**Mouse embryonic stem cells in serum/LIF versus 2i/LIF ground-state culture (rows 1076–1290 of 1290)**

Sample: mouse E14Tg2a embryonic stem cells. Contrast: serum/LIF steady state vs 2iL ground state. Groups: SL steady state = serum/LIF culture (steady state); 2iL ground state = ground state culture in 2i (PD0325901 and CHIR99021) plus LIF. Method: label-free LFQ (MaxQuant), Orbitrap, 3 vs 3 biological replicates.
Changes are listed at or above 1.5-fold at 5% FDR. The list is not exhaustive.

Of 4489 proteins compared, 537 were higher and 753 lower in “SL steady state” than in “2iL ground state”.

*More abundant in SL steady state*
Tcf20 (Transcription factor 20): 1.5×; Sfxn1 (Sideroflexin-1): 1.5×.

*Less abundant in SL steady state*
Smyd5 (Protein-lysine N-trimethyltransferase SMYD5): 1.7×; Tom1 (Target of Myb1 membrane trafficking protein): 1.7×; Copg2 (Coatomer subunit gamma-2): 1.7×; Pcgf6 (Polycomb group RING finger protein 6): 1.7×; Esco2 (N-acetyltransferase ESCO2): 1.7×; Tefm (Transcription elongation factor, mitochondrial): 1.7×; Ccnt2 (Cyclin-T2): 1.7×; Iqgap1 (Ras GTPase-activating-like protein IQGAP1): 1.7×; Mkrn2 (E3 ubiquitin-protein ligase makorin-2): 1.7×; Map7 (Ensconsin): 1.7×; Exoc6b (Exocyst complex component 6B): 1.7×; Dnajb11 (DnaJ homolog subfamily B member 11): 1.7×; Snx2 (Sorting nexin-2): 1.7×; Trnt1 (CCA tRNA nucleotidyltransferase 1, mitochondrial): 1.7×; Coro1b (Coronin-1B): 1.7×; Sun1 (SUN domain-containing protein 1): 1.7×; Nefh (Neurofilament heavy polypeptide): 1.7×; Cdca3 (Cell division cycle-associated protein 3): 1.7×; Kif13b (Kinesin family member 13B): 1.7×; Cecr2 (Chromatin remodeling regulator CECR2): 1.7×; Mical1 ([F-actin]-monooxygenase MICAL1): 1.7×; Nubp2 (Cytosolic Fe-S cluster assembly factor NUBP2): 1.7×; Lsm8 (U6 snRNA-associated Sm-like protein LSm8): 1.7×; Mrpl40 (Large ribosomal subunit protein mL40): 1.7×; Nelfe (Negative elongation factor E): 1.7×; Vps26c (Vacuolar protein sorting-associated protein 26C): 1.7×; Prrc2b (Protein PRRC2B): 1.7×; Cast (Calpastatin): 1.7×; Fnbp1 (Formin-binding protein 1): 1.7×; Commd9 (COMM domain-containing protein 9): 1.7×.
Babam1 (BRISC and BRCA1-A complex member 1): 1.7×; Lap3 (Cytosol aminopeptidase): 1.7×; Patz1 (POZ (BTB) and AT hook-containing zinc finger 1): 1.7×; Tacc2 (Transforming acidic coiled-coil-containing protein 2): 1.7×; Pdxdc1 (Pyridoxal-dependent decarboxylase domain-containing protein 1): 1.7×; Arpin (Arpin): 1.7×; Hint2 (Adenosine 5'-monophosphoramidase HINT2): 1.7×; Cnpy3 (Protein canopy homolog 3): 1.7×; Asah1 (Acid ceramidase): 1.7×; Aldh3a2 (Aldehyde dehydrogenase family 3 member A2): 1.7×; Atp6v1f (V-type proton ATPase subunit F): 1.7×; Rpa2 (Replication protein A 32 kDa subunit): 1.7×; Ppic (Peptidyl-prolyl cis-trans isomerase C): 1.7×; Tmem87a (Transmembrane protein 87A): 1.7×; Fh (Fumarate hydratase, mitochondrial): 1.7×; Hmox2 (Heme oxygenase 2): 1.7×; Dync1li2 (Cytoplasmic dynein 1 light intermediate chain 2): 1.7×; Kgd4 (Alpha-ketoglutarate dehydrogenase component 4): 1.7×; Akr7a2 (Aflatoxin B1 aldehyde reductase member 2): 1.7×; Ppp4r3b (Serine/threonine-protein phosphatase 4 regulatory subunit 3B): 1.7×; Pex1 (Peroxisomal ATPase PEX1): 1.7×; Dmd (Dystrophin 71): 1.7×; Opa1 (Dynamin-like GTPase OPA1, mitochondrial): 1.7×; Asph (Aspartyl/asparaginyl beta-hydroxylase): 1.6×; Coil (Coilin): 1.6×; Rtn4 (Reticulon-4): 1.6×; Plekhg5 (Pleckstrin homology domain-containing family G member 5): 1.6×; Npl (N-acetylneuraminate lyase): 1.6×; Tbl2 (Transducin beta-like protein 2): 1.6×; Gstm1 (Glutathione S-transferase Mu 1): 1.6×.
Aifm1 (Apoptosis-inducing factor 1, mitochondrial): 1.6×; Sec23a (Protein transport protein Sec23A): 1.6×; Ndufa8 (NADH dehydrogenase [ubiquinone] 1 alpha subcomplex subunit 8): 1.6×; Ndufs3 (NADH dehydrogenase [ubiquinone] iron-sulfur protein 3, mitochondrial): 1.6×; Brd9 (Bromodomain-containing protein 9): 1.6×; Pycard (Apoptosis-associated speck-like protein containing a CARD): 1.6×; Tbrg4 (FAST kinase domain-containing protein 4): 1.6×; Sdha (Succinate dehydrogenase [ubiquinone] flavoprotein subunit, mitochondrial): 1.6×; Ticrr (Treslin): 1.6×; Glg1 (Golgi apparatus protein 1): 1.6×; Gla (Alpha-galactosidase A): 1.6×; Esrrb (Steroid hormone receptor ERR2): 1.6×; Sars2 (Serine--tRNA ligase, mitochondrial): 1.6×; Slc27a4 (Long-chain fatty acid transport protein 4): 1.6×; Zfand1 (AN1-type zinc finger protein 1): 1.6×; Nid1 (Nidogen-1): 1.6×; Coq6 (Ubiquinone biosynthesis monooxygenase COQ6, mitochondrial): 1.6×; Pole4 (DNA polymerase epsilon subunit 4): 1.6×; Hras (GTPase HRas): 1.6×; Ppt1 (Palmitoyl-protein thioesterase 1): 1.6×; Rybp (RING1 and YY1-binding protein): 1.6×; Ufl1 (E3 UFM1-protein ligase 1): 1.6×; Tollip (Toll-interacting protein): 1.6×; Washc2 (WASH complex subunit 2): 1.6×; Dock1 (Dedicator of cytokinesis protein 1): 1.6×; Uggt1 (UDP-glucose:glycoprotein glucosyltransferase 1): 1.6×; Cc2d1a (Coiled-coil and C2 domain-containing protein 1A): 1.6×; Htt (Huntingtin): 1.6×; Epb41 (Protein 4.1): 1.6×; Pard3 (Partitioning defective 3 homolog): 1.6×.
Diaph3 (Protein diaphanous homolog 3): 1.6×; Trip10 (Cdc42-interacting protein 4): 1.6×; Gak (Cyclin-G-associated kinase): 1.6×; Sdhd (Succinate dehydrogenase [ubiquinone] cytochrome b small subunit, mitochondrial): 1.6×; Snx4 (Sorting nexin-4): 1.6×; Atp6v0d1 (V-type proton ATPase subunit d 1): 1.6×; Mesd (LRP chaperone MESD): 1.6×; Gba1 (Lysosomal acid glucosylceramidase): 1.6×; Serpinb9b (R86): 1.6×; Nelfb (Negative elongation factor B): 1.6×; Phb2 (Prohibitin-2): 1.6×; Swi5 (DNA repair protein SWI5 homolog): 1.6×; Mindy1 (Ubiquitin carboxyl-terminal hydrolase MINDY-1): 1.6×; Arl3 (ADP-ribosylation factor-like protein 3): 1.6×; Mrpl48 (Large ribosomal subunit protein mL48): 1.6×; Oga (Protein O-GlcNAcase): 1.6×; Plcg2 (1-phosphatidylinositol 4,5-bisphosphate phosphodiesterase gamma-2): 1.6×; Ep400 (E1A-binding protein p400): 1.6×; Fads2 (Acyl-CoA 6-desaturase): 1.6×; Abcc4 (ATP-binding cassette sub-family C member 4): 1.6×; Thap11 (THAP domain-containing protein 11): 1.6×; Nelfcd (Negative elongation factor D): 1.6×; Gls (Glutaminase kidney isoform, mitochondrial): 1.6×; Iqcb1 (IQ calmodulin-binding motif-containing protein 1): 1.6×; Mdc1 (Mediator of DNA damage checkpoint protein 1): 1.6×; Timm44 (Mitochondrial import inner membrane translocase subunit TIM44): 1.6×; Ddhd2 (Triacylglycerol hydrolase DDHD2): 1.6×; Mt-Cyb (Cytochrome b): 1.6×; Trim24 (Transcription intermediary factor 1-alpha): 1.6×; Pnpt1 (Polyribonucleotide nucleotidyltransferase 1, mitochondrial): 1.6×.
Myo10 (Unconventional myosin-X): 1.6×; Irf2bp2 (Interferon regulatory factor 2-binding protein 2): 1.6×; Rab11fip1 (Rab11 family-interacting protein 1): 1.6×; Gdpgp1 (GDP-D-glucose phosphorylase 1): 1.6×; Immt (MICOS complex subunit Mic60): 1.6×; Kdelr2/Kdelr1 (ER lumen protein-retaining receptor 2): 1.6×; Mfn1 (Mitofusin-1): 1.6×; Ergic2 (Endoplasmic reticulum-Golgi intermediate compartment protein 2): 1.6×; Aup1 (Lipid droplet-regulating VLDL assembly factor AUP1): 1.6×; Apmap (Adipocyte plasma membrane-associated protein): 1.6×; Ndufa10 (NADH dehydrogenase [ubiquinone] 1 alpha subcomplex subunit 10, mitochondrial): 1.6×; Stam (Signal transducing adapter molecule 1): 1.6×; Timm50 (Mitochondrial import inner membrane translocase subunit TIM50): 1.6×; Spr (Sepiapterin reductase): 1.6×; Vma22 (Vacuolar ATPase assembly protein VMA22): 1.6×; Ebp (3-beta-hydroxysteroid-Delta(8),Delta(7)-isomerase): 1.6×; Hibadh (3-hydroxyisobutyrate dehydrogenase, mitochondrial): 1.6×; Brat1 (Integrator complex assembly factor BRAT1): 1.6×; Wdr62 (WD repeat-containing protein 62): 1.6×; Adprh (ADP-ribosylhydrolase ARH1): 1.6×; Tpp1 (Tripeptidyl-peptidase 1): 1.6×; Mydgf (Myeloid-derived growth factor): 1.6×; Cdkn2aip (CDKN2A-interacting protein): 1.6×; Atp6v1h (V-type proton ATPase subunit H): 1.6×; Rad54l (DNA repair and recombination protein RAD54-like): 1.6×; Ulk1 (Serine/threonine-protein kinase ULK1): 1.6×; Cul1 (Cullin-1): 1.6×; Gsta4 (Glutathione S-transferase A4): 1.6×; Gfpt1 (Glutamine--fructose-6-phosphate aminotransferase [isomerizing] 1): 1.6×; Ppp1cc (Serine/threonine-protein phosphatase PP1-gamma catalytic subunit): 1.6×.
Brd4 (Bromodomain-containing protein 4): 1.6×; Ranbp17 (Ran-binding protein 17): 1.6×; Msmo1 (Methylsterol monooxygenase 1): 1.6×; Haus4 (HAUS augmin-like complex subunit 4): 1.6×; Nsmce4a (Non-structural maintenance of chromosomes element 4): 1.6×; Sh3bgrl2 (SH3 domain-binding glutamic acid-rich-like protein 2): 1.6×; Lig1 (DNA ligase 1): 1.6×; Ciapin1 (Anamorsin): 1.6×; Gnb2/Gnb4 (Guanine nucleotide-binding protein G(I)/G(S)/G(T) subunit beta-2): 1.6×; Med15 (Mediator of RNA polymerase II transcription subunit 15): 1.6×; Cep97 (Centrosomal protein of 97 kDa): 1.5×; Dbi (Acyl-CoA-binding protein): 1.5×; Chchd2 (Coiled-coil-helix-coiled-coil-helix domain-containing protein 2): 1.5×; Etfdh (Electron transfer flavoprotein-ubiquinone oxidoreductase, mitochondrial): 1.5×; Diaph1 (Protein diaphanous homolog 1): 1.5×; Qdpr (Dihydropteridine reductase): 1.5×; Pgd (6-phosphogluconate dehydrogenase, decarboxylating): 1.5×; Smarcd2 (SWI/SNF-related matrix-associated actin-dependent regulator of chromatin subfamily D member 2): 1.5×; Grtp1 (Growth hormone-regulated TBC protein 1): 1.5×; Bpnt1 (3'(2'),5'-bisphosphate nucleotidase 1): 1.5×; Chmp6 (Charged multivesicular body protein 6): 1.5×; Vdac1 (Non-selective voltage-gated ion channel VDAC1): 1.5×; Fkbp4 (Peptidyl-prolyl cis-trans isomerase FKBP4): 1.5×; Pnpo (Pyridoxine-5'-phosphate oxidase): 1.5×; Atf7ip (Activating transcription factor 7-interacting protein 1): 1.5×; Dynll2 (Dynein light chain 2, cytoplasmic): 1.5×; Naa40 (N-alpha-acetyltransferase 40): 1.5×; Rabep2 (Rab GTPase-binding effector protein 2): 1.5×; Asns (Asparagine synthetase [glutamine-hydrolyzing]): 1.5×; Nubp1 (Cytosolic Fe-S cluster assembly factor NUBP1): 1.5×.
Chmp1a (Charged multivesicular body protein 1a): 1.5×; Llgl1 (Lethal(2) giant larvae protein homolog 1): 1.5×; Aacs (Acetoacetyl-CoA synthetase): 1.5×; Tmem41b (Transmembrane protein 41B): 1.5×; Timm29 (Mitochondrial import inner membrane translocase subunit Tim29): 1.5×; Arhgef7 (Rho guanine nucleotide exchange factor 7): 1.5×; Iars2 (Isoleucine--tRNA ligase, mitochondrial): 1.5×; Mrps25 (Small ribosomal subunit protein mS25): 1.5×; Cox5a (Cytochrome c oxidase subunit 5A, mitochondrial): 1.5×; Agpat2 (1-acyl-sn-glycerol-3-phosphate acyltransferase beta): 1.5×; Lsm14b (Protein LSM14 homolog B): 1.5×; Usp5 (Ubiquitin carboxyl-terminal hydrolase 5): 1.5×; Kifc5b (Kinesin-like protein): 1.5×; Pold1 (DNA polymerase delta catalytic subunit): 1.5×; Elmod2 (ELMO domain-containing protein 2): 1.5×; Rab7a (Ras-related protein Rab-7a): 1.5×; Lsm4 (U6 snRNA-associated Sm-like protein LSm4): 1.5×; Pcyt1a (Choline-phosphate cytidylyltransferase A): 1.5×; Ube2o ((E3-independent) E2 ubiquitin-conjugating enzyme UBE2O): 1.5×; Chchd3 (MICOS complex subunit Mic19): 1.5×; Rpn1 (Dolichyl-diphosphooligosaccharide--protein glycosyltransferase subunit 1): 1.5×; Atp6v0a1 (V-type proton ATPase 116 kDa subunit a 1): 1.5×; Pfkp (ATP-dependent 6-phosphofructokinase, platelet type): 1.5×; Dnaja3 (DnaJ homolog subfamily A member 3, mitochondrial): 1.5×; Src (Proto-oncogene tyrosine-protein kinase Src): 1.5×; Mrpl9 (Large ribosomal subunit protein bL9m): 1.5×; Sec11a (Signal peptidase complex catalytic subunit SEC11A): 1.5×; L2hgdh (L-2-hydroxyglutarate dehydrogenase, mitochondrial): 1.5×; Spg21 (Maspardin): 1.5×; Dbt (Lipoamide acyltransferase component of branched-chain alpha-keto acid dehydrogenase complex, mitochondrial): 1.5×.
Gaa (Lysosomal alpha-glucosidase): 1.5×; Mad2l1 (Mitotic spindle assembly checkpoint protein MAD2A): 1.5×; Mrpl32 (Large ribosomal subunit protein bL32m): 1.5×.